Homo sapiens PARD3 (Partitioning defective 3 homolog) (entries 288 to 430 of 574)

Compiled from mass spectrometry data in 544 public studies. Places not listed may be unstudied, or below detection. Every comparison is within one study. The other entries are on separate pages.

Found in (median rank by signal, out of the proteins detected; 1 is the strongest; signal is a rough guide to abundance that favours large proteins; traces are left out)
HFF-1 cells (Homo sapiens with Human betaherpesvirus 5)	no. 3400 of 5100 (1 study)
gastric cancer cell lines	no. 4100 of 7500 (1 study)
SNU-387 cells	no. 3800 of 6300 (2 studies, 2700 to 4900)
prostate cancer cells	no. 3700 of 5800 (2 studies, 1400 to 6000)
HPAF-II cells	no. 3400 of 4900 (1 study)
cerebral organoids	no. 4100 of 7200 (4 studies, 2700 to 5000)
HMC3 cells	no. 4400 of 8100 (2 studies, 4000 to 4800)
HEK293T cells (Homo sapiens with Severe acute respiratory syndrome coronavirus 2)	no. 3600 of 5200 (1 study)
OV81.2 cells	no. 4200 of 7200 (1 study)
testis	no. 3700 of 5700 (1 study)
PSN1 cells	no. 4700 of 8900 (1 study)
LX-2 cells	no. 4200 of 7300 (2 studies, 4000 to 4500)
pericytes (Homo sapiens with Severe acute respiratory syndrome coronavirus 2)	no. 4000 of 6500 (1 study)
aortic smooth muscle cells	no. 3600 of 5300 (1 study)
OV231 cells	no. 4200 of 7200 (1 study)
pericytes (Homo sapiens with Human immunodeficiency virus 1 with Severe acute respiratory syndrome coronavirus 2)	no. 4000 of 6500 (1 study)
liver spheroids	no. 3800 of 5900 (1 study)
SW480 cells	no. 4500 of 8200 (4 studies, 2600 to 5600)
hepatic stellate cells	no. 4000 of 6400 (1 study)
SW620 cells	no. 4500 of 7900 (1 study)
pericytes	no. 4100 of 6500 (1 study)
anterior lens capsule	no. 3800 of 5500 (1 study)
PNT1A cells	no. 3700 of 5300 (1 study)
liver endothelial cells	no. 4700 of 8400 (1 study)
HUVEC	no. 4800 of 8900 (2 studies, 4200 to 5500)
granulosa cells	no. 4000 of 5700 (1 study)
intestinal organoid monolayers (Homo sapiens with microbial community)	no. 4200 of 6300 (1 study)
breast	no. 4000 of 5900 (1 study)
choroid plexus organoids	no. 4200 of 6300 (1 study)
H1299 cells	no. 4600 of 7500 (2 studies, 4500 to 4700)
exocrine pancreas parenchyma	no. 4100 of 5900 (1 study)
pancreatic islets	no. 4500 of 6900 (1 study)
WM239A cells	no. 4600 of 7200 (1 study)
Merkel cell carcinoma xenograft tumor (Homo sapiens with Mus musculus)	no. 5600 of 11000 (1 study)
cervical squamous cell carcinoma cells	no. 4300 of 6300 (1 study)
enteroids	no. 4300 of 6300 (1 study)
exocrine pancreas	no. 4500 of 6700 (1 study)
PANC-1 cells	no. 4900 of 7800 (3 studies, 3000 to 5000)
cholangiocytes	no. 4800 of 7500 (1 study)
aortic endothelial cells	no. 5100 of 8600 (1 study)
synovial membrane	no. 4600 of 7000 (1 study)
cultured cancer cells	no. 5100 of 8300 (1 study)
glioma stem cells	no. 5100 of 8500 (2 studies, 3900 to 6400)
pancreatic neuroendocrine neoplasm	no. 4700 of 7000 (1 study)
liver metastasis	no. 4700 of 7000 (1 study)
DAOY cells	no. 4800 of 7000 (1 study)
white matter	no. 4700 of 6900 (1 study)
brain endothelial cells	no. 5400 of 8500 (1 study)
articular chondrocytes	no. 5000 of 7200 (1 study)
blood outgrowth endothelial cells	no. 5400 of 8300 (1 study)
lung endothelial cells	no. 5500 of 8500 (1 study)
HMy2.C1R cells	no. 5300 of 7700 (1 study)
kidney endothelial cells	no. 5800 of 8500 (1 study)
cardiac endothelial cells	no. 5800 of 8400 (1 study)

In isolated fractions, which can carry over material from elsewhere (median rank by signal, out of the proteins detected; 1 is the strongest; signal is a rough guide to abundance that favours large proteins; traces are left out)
Huh7 cells, cytoplasm	no. 220 of 5700 (1 study)
Huh7 cells, nucleus	no. 230 of 4200 (1 study)
ASC52telo cells, extracellular vesicles	no. 460 of 3700 (1 study)
A549 cells, early endosomes (Homo sapiens with Influenza A virus)	no. 1100 of 7400 (1 study)
HEK293T cells, extracellular vesicles	no. 840 of 4200 (1 study)
iPSC-derived cardiac fibroblast matrix, decellularized extracellular matrix	no. 1200 of 5700 (1 study)
LAPC-4 cells, extracellular vesicles	no. 1600 of 5600 (1 study)

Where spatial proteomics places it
cytosol, including cytoskeleton	HCC827 cells, NCI-H322 cells
nucleus	CFBE41o- cells

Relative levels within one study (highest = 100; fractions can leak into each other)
autonomic ganglia cancer cell lines 100, biliary tract cancer cell lines 88, kidney cancer cell lines 87, ovary cancer cell lines 81, down to haematopoietic and lymphoid cancer cell lines 21
HCC70 cells 100, HCC1937 cells 66, BT-549 cells 58, SK-BR-3 cells 56, down to HCC1569 cells 41
BT-20 cells 100, HCC1143 cells 84, CAL-51 cells 74, MCF7 cells 69, down to T47D cells 49
Caki-2 cells 100, ACHN cells 46, Caki-1 cells 41, A-498 cells 31, down to ECRF24 cells 6
MOLT-14 cells 100, BE-13 cells 83, SUP-B15 cells 83, COG-LL-355h cells 75, down to COG-LL-394h cells 22
COR-L24 cells 100, TT cells 63, SU.86.86 cells 53
induced pluripotent stem cells 100, HUVEC 16, iPSC-derived endothelial cells 9
fractions of trophectoderm stem cells: extracellular vesicles 100, whole 15
CAL-33 cells 100, SK-N-AS cells 87, HEK293T cells 60, Jurkat cells 36
U2OS cells 100, HCT116 cells 62, HEK293T cells 50, RPE1 cells 47
HLE cells 100, HLF cells 97, PH5CH hepatocytes 76, HuH-1 cells 61, down to PLC/PRF/5 cells 28
NCI-H2030 cells 100, BLM cells 67, A431 cells 63, MCF7 cells 61, down to K562 cells 15
AsPC-1 cells 100, SW1990 cells 69, MIA PaCa-2 cells 45, PANC-1 cells 35, down to HPAC cells 10
U2OS cells 100, A549 cells 64, MCF7 cells 39, RKO cells 32, down to LNCaP cells 6
HLE cells 100, HLF cells 97, PH5CH cells 76, PH5CM-LTb1 cells 75, down to PLC/PRF/5 cells 28
KURAMOCHI cells 100, JHOC-5 cells 77, ES-2 cells 51, IGROV1 cells 50, down to CaOV3 cells 31
fractions of neural stem cells: nucleus 100, whole 51, cytosol 40

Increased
primary B cells isolated from human peripheral blood and cultured | EBV infection (4 days) vs uninfected | 3.4-fold (n=3)
primary B cells isolated from human peripheral blood and cultured | EBV infection (7 days) vs uninfected | 3.8-fold (n=3)
primary B cells isolated from human peripheral blood and cultured | EBV infection (14 days) vs uninfected | 7-fold (n=3)
primary B cells isolated from human peripheral blood and cultured | EBV infection (28 days) vs uninfected | 24-fold (n=3)
human bone marrow-derived mesenchymal stromal cells expanded in culture | adipogenic differentiation (14 days) vs undifferentiated | quantified only in Adipocytes (n=5)
cultured human brain endothelial cells | interferon gamma vs untreated | 2-fold (n=3)
H9 human embryonic stem cells differentiating into induced neurons by NGN2 induction | day 4 vs day 0 of neuronal differentiation | 1.4-fold (n=2)
H9 human embryonic stem cells differentiating into induced neurons by NGN2 induction | day 6 vs day 0 of neuronal differentiation | 1.3-fold (n=2)
human Ff-I01 iPSCs differentiated into hepatocyte-like cells in 2D culture | day 4 of differentiation vs day 0 iPSCs | 1.5-fold (n=2)
human Ff-I01 iPSCs differentiated into hepatocyte-like cells in 2D culture | day 7 of differentiation vs day 0 iPSCs | 1.4-fold (n=3)
human K562 chronic myeloid leukemia cells and their imatinib-resistant derivative ImR | imatinib-resistant ImR vs parental K562, both drug-free | 1.8-fold (n=4)
human RD embryonal rhabdomyosarcoma cells | STAU1 knockdown vs control | 2-fold (n=3)
human SH-SY5Y neuroblastoma cells | differentiated vs undifferentiated, wild type | 1.7-fold (n=3)

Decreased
human 22Rv1 prostate cancer cells vs human RWPE-1 benign prostate epithelial cells | 22Rv1 prostate cancer cells vs benign RWPE-1 cells, both in MEM | 1.8-fold (n=3)
human A549 lung carcinoma cells (lysate) | actinomycin D + nutlin-3a vs untreated | 13-fold (n=3)
human A549 cells | NS1 G184R vs NS1 G184 virus (F103/M106 background) | 1.8-fold (n=6)
human A549 lung adenocarcinoma cells | dexamethasone (1 µM, 48 h) vs untreated | 1.7-fold (n=4)
human acute myeloid leukaemia cells | TGS1 knockdown vs control shRNA | 1.6-fold (n=3)
human cultured cell line | CHIP knockout vs wild type, both treated with 17-AAG | quantified only in WT 17-AAG (n=3)
adipocytes differentiated in culture from stromal vascular fraction cells of human subcutaneous adipose tissue | rosiglitazone vs solvent control | 1.7-fold (n=7)
human HMC3 microglial cells | Torin2 (24 h) vs DMSO | 1.6-fold (n=3)
human Huh7.5 hepatoma cells transduced with lentivirus | Zika virus infection vs mock, in empty-vector control cells | 2-fold (n=4)
human Huh7.5 hepatoma cells transduced with lentivirus | dengue virus 2 infection vs mock, in empty-vector control cells | 2.5-fold (n=5)
induced hepatocytes differentiated from human iPSCs in culture vs human induced pluripotent stem cells | induced hepatocytes vs iPSCs, both control | 1.5-fold (n=5)
human hiPSC-derived Ngn2-induced neurons vs human hiPSCs | Ngn2-induced neurons (18 days) vs hiPSCs | 1.8-fold (n=2)
human iPSC-derived cells carrying doxycycline-inducible NGN2, cultured feeder-free | day 7 of neuronal induction vs undifferentiated iPSCs | 4.1-fold (n=3)
human iPSC-derived cells carrying doxycycline-inducible NGN2, cultured feeder-free | day 14 of neuronal induction vs undifferentiated iPSCs | 3.8-fold (n=3)
laser-microdissected inner epidermis (excluding stratum corneum) of human skin biopsies | lesional psoriasis skin vs healthy control skin | 1.6-fold (n=8)
chromatin fraction of human iPS cells | DSCC1 knockout vs parental | 2.9-fold (n=3)
human iPSC-derived endothelial cells vs human induced pluripotent stem cells | iPSC-derived endothelial cells (day 21) vs undifferentiated iPSCs | 8.9-fold (n=3)
human KOLF2.1J iPSCs differentiated into neurons in culture | day 7 of neuronal differentiation vs undifferentiated iPSCs | 1.6-fold (n=5)
human KOLF2.1J iPSCs differentiated into neurons in culture | day 10 of neuronal differentiation vs undifferentiated iPSCs | 1.5-fold (n=5)
human KOLF2.1J iPSCs differentiated into neurons in culture | day 14 of neuronal differentiation vs undifferentiated iPSCs | 2-fold (n=5)
human KOLF2.1J iPSCs differentiated into neurons in culture | day 21 of neuronal differentiation vs undifferentiated iPSCs | 2.5-fold (n=5)
human KOLF2.1J iPSCs differentiated into neurons in culture | day 28 of neuronal differentiation vs undifferentiated iPSCs | 2.8-fold (n=5)
human NGN3-inducible iPSC-derived neurons (NGN3m line) differentiated in culture | day 5 vs day 0 of doxycycline-induced NGN3 differentiation | 1.6-fold (n=3)
human NGN3-inducible iPSC-derived neurons (NGN3m line) differentiated in culture | day 5 vs day 3 of doxycycline-induced NGN3 differentiation | 1.5-fold (n=3)
human Ff-I01 iPSCs differentiated into hepatocyte-like cells in 2D culture | day 13 of differentiation vs day 0 iPSCs | 1.3-fold (n=3)
human Ff-I01 iPSCs differentiated into hepatocyte-like cells in 2D culture | day 17 of differentiation vs day 0 iPSCs | 1.6-fold (n=2)
human Ff-I01 iPSCs differentiated into hepatocyte-like cells in 2D culture | day 21 of differentiation vs day 0 iPSCs | 2-fold (n=3)
immune cell-depleted cell pellets (tumor, hepatocyte and stromal cells) from liver tissue of patients with hepatocellular carcinoma | hepatocellular carcinoma tumor vs adjacent non-tumorous liver | 2.4-fold (n=29)
human LM3 hepatocellular carcinoma cells | MALAT1 knockdown vs negative control | 2.2-fold (n=3)
human LNCaP prostate cancer cells vs human RWPE-1 benign prostate epithelial cells | LNCaP prostate cancer cells vs benign RWPE-1 cells, both in MEM | 3.6-fold (n=3)
human PaTu-8902 pancreatic cancer cells | 500 nM brequinar (7 days) vs DMSO | 1.4-fold (n=3)
human PaTu-8902 pancreatic cancer cells | 5 uM brequinar (7 days) vs DMSO | 1.5-fold (n=3)
human PaTu-8988T pancreatic cancer cells | 5 uM brequinar (24 h) vs DMSO | 1.4-fold (n=3)
human SEM B-cell acute lymphoblastic leukemia cells carrying an auxin-inducible degron on CTCF | CTCF degradation by IAA (12 h) vs untreated | 1.4-fold (n=3)
human SEM B-cell acute lymphoblastic leukemia cells carrying an auxin-inducible degron on CTCF | CTCF degradation by IAA (24 h) vs untreated | 1.7-fold (n=3)
human SEM B-cell acute lymphoblastic leukemia cells carrying an auxin-inducible degron on CTCF | CTCF degradation by IAA (48 h) vs untreated | 2.2-fold (n=3)
intact dorsal forebrain-enriched telencephalic organoids grown from human H9 embryonic stem cells | day 90 vs day 60 | 1.4-fold (n=3)
human WERI-RB1 retinoblastoma cells | etoposide-resistant WERI-ETOR vs parental WERI-RB1 | 2.1-fold (n=5)

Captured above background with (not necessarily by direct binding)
anti-FLAG pull-downs from human 293 cells transfected with FLAG-AK2 vs anti-FLAG pull-downs from human 293 cells transfected with empty vector | FLAG-AK2 pull-down vs empty vector pull-down, both SDA crosslinked in cells | 23-fold (n=3)
PhastID proximity-labeling streptavidin pull-downs from human A549 cells | wild-type KRAS PhastID pull-down vs no-bait control | 11-fold (n=3)
PhastID proximity-labeling streptavidin pull-downs from human A549 cells | KRAS G12D PhastID pull-down vs no-bait control | 8.8-fold (n=3)
streptavidin pull-downs of biotinylated proteins from CD9-knockout human A549 lung epithelial cells | CD9-TurboID vs cytosolic TurboID, 30 min biotin | 16-fold (n=3)
streptavidin pull-downs of biotinylated proteins from CD9-knockout human A549 lung epithelial cells | CD9-TurboID vs cytosolic TurboID, 60 min biotin | 23-fold (n=3)
streptavidin pull-downs of biotinylated proteins from CD9-knockout human A549 lung epithelial cells | CD9-TurboID vs cytosolic TurboID, 240 min biotin | 63-fold (n=3)
streptavidin bead pull-downs from lysates of differentiated human KM571 muscle cells | LNA phosphorothioate SSO pull-down vs beads alone | quantified only in LNA SSO (n=3)
streptavidin bead pull-downs from lysates of differentiated human KM571 muscle cells | 2'MOE phosphorothioate SSO pull-down vs beads alone | quantified only in 2'MOE SSO (n=3)
streptavidin bead pull-downs from lysates of differentiated human KM571 muscle cells | tcDNA phosphorothioate SSO pull-down vs beads alone | quantified only in tcDNA SSO (n=3)
streptavidin bead pull-downs from lysates of differentiated human KM571 muscle cells | tcDNA TSB-C1 pull-down vs beads alone | quantified only in tcDNA TSB-C1 (n=3)
streptavidin bead pull-downs from lysates of differentiated human KM571 muscle cells | tcDNA TSB-T3 pull-down vs beads alone | quantified only in tcDNA TSB-T3 (n=3)
BioID streptavidin pull-downs of BirA*-GR from human Flp-In T-REx 293 cells vs streptavidin pull-downs of BirA* control from human Flp-In T-REx 293 cells | BirA*-GR pull-down vs BirA* alone, both with dexamethasone | 19-fold (n=2)